dTAGV-1 versus DMSO in parental human HEK293T cells

Parental HEK293T cells, lacking any FKBP12(F36V) fusion, were treated with 10 µM dTAGV-1 or DMSO for 24 h. dTAGV-1 is a bifunctional degrader designed to bind the F36V mutant of FKBP12 and recruit the VHL E3 ligase, so this comparison reveals effects of the compound that do not depend on the engineered tag.

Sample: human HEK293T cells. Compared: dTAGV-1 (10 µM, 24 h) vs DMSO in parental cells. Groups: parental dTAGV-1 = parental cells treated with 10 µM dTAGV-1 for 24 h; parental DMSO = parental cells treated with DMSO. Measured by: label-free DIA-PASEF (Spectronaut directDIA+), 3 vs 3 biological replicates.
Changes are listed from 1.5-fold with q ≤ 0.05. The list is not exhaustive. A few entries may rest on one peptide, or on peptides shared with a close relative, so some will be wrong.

Of 9988 proteins compared, 1 was higher and 3 lower in “parental dTAGV-1” than in “parental DMSO”.

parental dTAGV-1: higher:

| gene | name | fold change | q |
| --- | --- | --- | --- |
| MRPS17 | Small ribosomal subunit protein uS17m | 1.6-fold | 0.05 |

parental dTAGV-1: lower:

| gene | protein name | fold change | q |
| --- | --- | --- | --- |
| FKBP1B | Peptidyl-prolyl cis-trans isomerase FKBP1B | 3.2-fold | 0.009 |
| C3orf20 | Uncharacterized protein C3orf20 | 1.7-fold | 0.04 |
| MSRB2 | Methionine-R-sulfoxide reductase B2, mitochondrial | 1.6-fold | 0.003 |

Very few proteins respond. The largest is a drop in FKBP1B (FKBP12.6), a close relative of FKBP12, which suggests that at this high concentration the compound may engage the related endogenous protein and target it for degradation.